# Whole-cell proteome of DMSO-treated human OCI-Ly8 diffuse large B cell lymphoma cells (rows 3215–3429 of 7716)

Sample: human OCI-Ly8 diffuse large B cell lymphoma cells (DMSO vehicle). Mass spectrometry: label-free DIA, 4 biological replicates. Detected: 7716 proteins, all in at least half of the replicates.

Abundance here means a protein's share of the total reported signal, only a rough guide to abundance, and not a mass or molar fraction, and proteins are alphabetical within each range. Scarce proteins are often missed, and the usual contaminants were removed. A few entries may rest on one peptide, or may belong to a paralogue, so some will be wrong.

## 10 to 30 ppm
AAGAB (Alpha- and gamma-adaptin-binding protein p34); ABCC4 (ATP-binding cassette sub-family C member 4); ACBD3 (Golgi resident protein GCP60); ACOT1 (Acyl-coenzyme A thioesterase 1); ACYP2 (Acylphosphatase-2); AFDN (Afadin); AGFG1 (Arf-GAP domain and FG repeat-containing protein 1); AKAP11 (A-kinase anchor protein 11); AKAP9 (A-kinase anchor protein 9); ANAPC2 (Anaphase-promoting complex subunit 2); ANKFY1 (Rabankyrin-5); ANKRD40 (Ankyrin repeat domain-containing protein 40); APOOL (MICOS complex subunit MIC27); ARK2N (Protein ARK2N); ARMC8 (Armadillo repeat-containing protein 8); ARMCX3 (Armadillo repeat-containing X-linked protein 3); ARSB (Arylsulfatase B); ASL (Argininosuccinate lyase); ATG13 (Autophagy-related protein 13); ATP13A1 (Endoplasmic reticulum transmembrane helix translocase); ATP1A3 (Sodium/potassium-transporting ATPase subunit alpha-3); BCL2 (Apoptosis regulator Bcl-2); BDH2 (Dehydrogenase/reductase SDR family member 6); BET1L (BET1-like protein); BNIP1 (Vesicle transport protein SEC20); BPTF (Nucleosome-remodeling factor subunit BPTF).
BTAF1 (TATA-binding protein-associated factor 172); C17orf75 (Protein Njmu-R1); C19orf53 (Leydig cell tumor 10 kDa protein homolog); C1orf52 (UPF0690 protein C1orf52); C4A (Complement C4-A); CAMSAP1 (Calmodulin-regulated spectrin-associated protein 1); CAST (Calpastatin); CBL (E3 ubiquitin-protein ligase CBL); CCDC25 (Coiled-coil domain-containing protein 25); CCDC43 (Coiled-coil domain-containing protein 43); CCNK (Cyclin-K); CCNT1 (Cyclin-T1); CCS (Copper chaperone for superoxide dismutase); CDC27 (Cell division cycle protein 27 homolog); CDCA7L (Cell division cycle-associated 7-like protein); CDK7 (Cyclin-dependent kinase 7); CDYL (Chromodomain Y-like protein); CHCHD6 (MICOS complex subunit MIC25); CHD1 (Chromodomain-helicase-DNA-binding protein 1); CHMP3 (Charged multivesicular body protein 3); CLASRP (CLK4-associating serine/arginine rich protein); CMAS (N-acylneuraminate cytidylyltransferase); CNPY3 (Protein canopy homolog 3); COG2 (Conserved oligomeric Golgi complex subunit 2); COMMD9 (COMM domain-containing protein 9); COX20 (Cytochrome c oxidase assembly protein COX20, mitochondrial).
COX7B (Cytochrome c oxidase subunit 7B, mitochondrial); CPT2 (Carnitine O-palmitoyltransferase 2, mitochondrial); CREG1 (Protein CREG1); CWF19L2 (CWF19-like protein 2); CYB5R4 (Cytochrome b5 reductase 4); CYBC1 (Cytochrome b-245 chaperone 1); DAAM1 (Disheveled-associated activator of morphogenesis 1); DHRS7 (Dehydrogenase/reductase SDR family member 7); DHX37 (Probable ATP-dependent RNA helicase DHX37); DIP2A (Disco-interacting protein 2 homolog A); EEFSEC (Selenocysteine-specific elongation factor); EHMT1 (Histone-lysine N-methyltransferase EHMT1); EI24 (Etoposide-induced protein 2.4 homolog); EIF2D (Eukaryotic translation initiation factor 2D); ELP4 (Elongator complex protein 4); ELP6 (Elongator complex protein 6); EMC4 (ER membrane protein complex subunit 4); ENSA (Alpha-endosulfine); ETS1 (Protein C-ets-1); EXOSC7 (Exosome complex component RRP42); FLOT1 (Flotillin-1); FOXP1 (Forkhead box protein P1); FOXRED1 (FAD-dependent oxidoreductase domain-containing protein 1); GAK (Cyclin-G-associated kinase); GCLM (Glutamate--cysteine ligase regulatory subunit); GEMIN8 (Gem-associated protein 8).
GGT1 (Glutathione hydrolase 1 proenzyme); GINS4 (DNA replication complex GINS protein SLD5); GNPNAT1 (Glucosamine 6-phosphate N-acetyltransferase); GRN (Progranulin); GSK3B (Glycogen synthase kinase-3 beta); GTF2E2 (Transcription initiation factor IIE subunit beta); GTPBP10 (GTP-binding protein 10); HAX1 (HCLS1-associated protein X-1); HMG20A (High mobility group protein 20A); HPS5 (BLOC-2 complex member HPS5); HSF1 (Heat shock factor protein 1); HTT (Huntingtin); IGSF8 (Immunoglobulin superfamily member 8); INPP5B (Type II inositol 1,4,5-trisphosphate 5-phosphatase); ISY1 (Pre-mRNA-splicing factor ISY1 homolog); ITCH (E3 ubiquitin-protein ligase Itchy homolog); KANK2 (KN motif and ankyrin repeat domain-containing protein 2); KEAP1 (Kelch-like ECH-associated protein 1); KLF16 (Krueppel-like factor 16); LGMN (Legumain); LNPK (Endoplasmic reticulum junction formation protein lunapark); LRCH3 (DISP complex protein LRCH3); LRRC14B (Leucine-rich repeat-containing protein 14B); LRRC57 (Leucine-rich repeat-containing protein 57); LTN1 (E3 ubiquitin-protein ligase listerin); MAP3K20 (Mitogen-activated protein kinase kinase kinase 20).
MARS2 (Methionine--tRNA ligase, mitochondrial); MBD2 (Methyl-CpG-binding domain protein 2); MCAM (Cell surface glycoprotein MUC18); MCU (Calcium uniporter protein, mitochondrial); MED1 (Mediator of RNA polymerase II transcription subunit 1); MED12 (Mediator of RNA polymerase II transcription subunit 12); MED6 (Mediator of RNA polymerase II transcription subunit 6); MID1IP1 (Mid1-interacting protein 1); MMGT1 (ER membrane protein complex subunit 5); MPG (DNA-3-methyladenine glycosylase); MRI1 (Methylthioribose-1-phosphate isomerase); MRPL55 (Large ribosomal subunit protein mL55); MT-ATP8 (ATP synthase F(0) complex subunit 8); MYOF (Myoferlin); NAA40 (N-alpha-acetyltransferase 40); NIF3L1 (NIF3-like protein 1); NME6 (Nucleoside diphosphate kinase 6); NOA1 (Nitric oxide-associated protein 1); NOL8 (Nucleolar protein 8); NOP9 (Nucleolar protein 9); NUDT8 (Mitochondrial coenzyme A diphosphatase NUDT8); NUSAP1 (Nucleolar and spindle-associated protein 1); OPTN (Optineurin); ORC3 (Origin recognition complex subunit 3); OSBPL11 (Oxysterol-binding protein-related protein 11); OSBPL9 (Oxysterol-binding protein-related protein 9).
PARP4 (Protein mono-ADP-ribosyltransferase PARP4); PEX3 (Peroxisomal biogenesis factor 3); PGRMC2 (Membrane-associated progesterone receptor component 2); PHKB (Phosphorylase b kinase regulatory subunit beta); PIH1D1 (PIH1 domain-containing protein 1); PIK3CB (Phosphatidylinositol 4,5-bisphosphate 3-kinase catalytic subunit beta isoform); PIK3R1 (Phosphatidylinositol 3-kinase regulatory subunit alpha); PIK3R4 (Phosphoinositide 3-kinase regulatory subunit 4); POLR2D (DNA-directed RNA polymerase II subunit RPB4); POLR3E (DNA-directed RNA polymerase III subunit RPC5); POU2F2 (POU domain, class 2, transcription factor 2); PPP4R2 (Serine/threonine-protein phosphatase 4 regulatory subunit 2); PPP4R3B (Serine/threonine-protein phosphatase 4 regulatory subunit 3B); PPWD1 (Peptidylprolyl isomerase domain and WD repeat-containing protein 1); PRAG1 (Inactive tyrosine-protein kinase PRAG1); PRIM2 (DNA primase large subunit); PRKAA1 (5'-AMP-activated protein kinase catalytic subunit alpha-1); PRORP (Mitochondrial ribonuclease P catalytic subunit); PSMG3 (Proteasome assembly chaperone 3); PXK (PX domain-containing protein kinase-like protein); RAD18 (E3 ubiquitin-protein ligase RAD18); RAD23A (UV excision repair protein RAD23 homolog A); RBM41 (RNA-binding protein 41); RBM7 (RNA-binding protein 7); RPP40 (Ribonuclease P protein subunit p40); S100A13 (Protein S100-A13).
SAMD9 (Sterile alpha motif domain-containing protein 9); SAP130 (Histone deacetylase complex subunit SAP130); SEM1 (26S proteasome complex subunit SEM1); SEMA4D (Semaphorin-4D); SHC1 (SHC-transforming protein 1); SLC27A4 (Long-chain fatty acid transport protein 4); SLC35B1 (Solute carrier family 35 member B1); SLC38A2 (Sodium-coupled neutral amino acid symporter 2); SORL1 (Sortilin-related receptor); SP140L (Nuclear body protein SP140-like protein); SPG21 (Maspardin); SPINT2 (Kunitz-type protease inhibitor 2); SRFBP1 (Serum response factor-binding protein 1); SSU72 (RNA polymerase II subunit A C-terminal domain phosphatase SSU72); STARD7 (StAR-related lipid transfer protein 7, mitochondrial); SYF2 (Pre-mRNA-splicing factor SYF2); SYNGR1 (Synaptogyrin-1); SYVN1 (E3 ubiquitin-protein ligase synoviolin); TATDN1 (Deoxyribonuclease TATDN1); TBC1D13 (TBC1 domain family member 13); TCIRG1 (V-type proton ATPase 116 kDa subunit a 3); TFCP2 (Alpha-globin transcription factor CP2); TFE3 (Transcription factor E3); TGOLN2 (Trans-Golgi network integral membrane protein 2); THOC5 (THO complex subunit 5); THUMPD3 (tRNA (guanine(6)-N(2))-methyltransferase THUMP3).
TIMM23 (Mitochondrial import inner membrane translocase subunit Tim23); TIMM29 (Mitochondrial import inner membrane translocase subunit Tim29); TIPIN (TIMELESS-interacting protein); TMEM11 (Transmembrane protein 11, mitochondrial); TMEM167A (Protein kish-A); TNPO2 (Transportin-2); TOR1AIP1 (Torsin-1A-interacting protein 1); TP53BP1 (TP53-binding protein 1); TPMT (Thiopurine S-methyltransferase); TRAF2 (TNF receptor-associated factor 2); TRAPPC6A (Trafficking protein particle complex subunit 6A); TRIM24 (Transcription intermediary factor 1-alpha); TRMT5 (tRNA (guanine(37)-N(1))-methyltransferase); TRNAU1AP (tRNA selenocysteine 1-associated protein 1); TSEN2 (tRNA-splicing endonuclease subunit Sen2); TSPO (Translocator protein); TXLNG (Gamma-taxilin); UBXN7 (UBX domain-containing protein 7); UROD (Uroporphyrinogen decarboxylase); USP15 (Ubiquitin carboxyl-terminal hydrolase 15); USP48 (Ubiquitin carboxyl-terminal hydrolase 48); VIRMA (Protein virilizer homolog); VPS33B (Vacuolar protein sorting-associated protein 33B); VTI1A (Vesicle transport through interaction with t-SNAREs homolog 1A); WAC (WW domain-containing adapter protein with coiled-coil); WASF1 (Actin-binding protein WASF1).
WDR41 (WD repeat-containing protein 41); WDR70 (WD repeat-containing protein 70); WIZ (Protein Wiz); XPO7 (Exportin-7); ZC3H12D (Probable ribonuclease ZC3H12D); ZC3H13 (Zinc finger CCCH domain-containing protein 13); ZNF316 (Zinc finger protein 316).